# Rnf114 – E3 ubiquitin-protein ligase RNF114 in Rattus norvegicus

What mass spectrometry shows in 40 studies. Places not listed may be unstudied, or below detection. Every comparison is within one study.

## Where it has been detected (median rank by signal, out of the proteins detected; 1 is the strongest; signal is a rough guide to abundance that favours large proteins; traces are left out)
- spinal cord — rank 1500 of 6200 (3 studies, 270 to 4200)
- INS-1E cells — rank 1900 of 10000 (1 study)
- lung — rank 1700 of 7600 (2 studies, 1500 to 1800)
- PC12 cells — rank 1200 of 3900 (1 study)
- thymus — rank 1200 of 3800 (1 study)
- testis — rank 1600 of 5600 (1 study)
- left ventricle — rank 1700 of 5400 (1 study)
- right ventricle — rank 1700 of 5300 (1 study)
- heart primordium — rank 2000 of 7200 (1 study)
- left atrium — rank 2000 of 5600 (1 study)
- right atrium — rank 2100 of 5700 (1 study)
- primitive heart tube — rank 2400 of 7100 (1 study)
- INS-1 cells — rank 2000 of 5000 (1 study)
- INS-1 832/13 cells — rank 1600 of 3200 (1 study)
- cardiomyocytes — rank 2000 of 4700 (2 studies, 1600 to 2500)
- heart left ventricle — rank 1700 of 3300 (4 studies, 1400 to 2300)
- cultured neuronal cells — rank 2500 of 6300 (1 study)
- liver — rank 2100 of 4100 (5 studies, 1500 to 2800)
- heart — rank 2300 of 4300 (8 studies, middle half 1500 to 2500)
- kidney — rank 3000 of 6500 (2 studies, 2600 to 3300)
- submandibular gland — rank 3000 of 4700 (1 study)
- neurointermediate lobe of pituitary — rank 3700 of 7400 (2 studies, 2800 to 4700)
- hippocampus — rank 4100 of 8000 (3 studies, 3000 to 4900)
- bone marrow mesenchymal stromal cells — rank 4800 of 7300 (1 study)

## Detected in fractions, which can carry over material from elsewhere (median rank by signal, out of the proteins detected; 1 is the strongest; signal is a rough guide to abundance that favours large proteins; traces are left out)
- INS-1E cells, cytoplasm — rank 1200 of 6800 (1 study)

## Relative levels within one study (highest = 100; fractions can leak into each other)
- testis 100, lung 79, kidney 48, skeletal muscle 36
- tumor cell spheroids 100, angiotumoroids 54, microvascular fragment spheroids 47
- fractions of INS-1E cells: cytoplasm 100, whole 45, nucleus 5, membranes 3

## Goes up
- NHE6 knockout vs wild type, in hippocampus of 8.5-month-old male rats: 1.4x (n=7)

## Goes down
- angiotumoroid (tumor cells plus microvascular fragments) vs tumor cell spheroid, in angiotumoroids of primary rat breast tumor cells co-cultured with adipose-derived microvascular fragments in low-attachment culture vs spheroids of primary rat breast tumor cells grown in low-attachment culture: 1.7x (n=4)

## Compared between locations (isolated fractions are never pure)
- cytoplasm vs total lysate, in Rattus norvegicus INS-1E cells: 1.6x higher (n=3)
- membrane fraction vs total lysate, in Rattus norvegicus INS-1E cells: 20x lower (n=3)
- nucleus vs total lysate, in Rattus norvegicus INS-1E cells: 9.2x lower (n=3)
- lung vs kidney, in Rattus norvegicus: 1.5x higher (n=4)
- right atrium vs right ventricle, in heart tissue of rats: 1.5x lower (n=3)
- testis vs kidney, in Rattus norvegicus: 2.1x higher (n=4)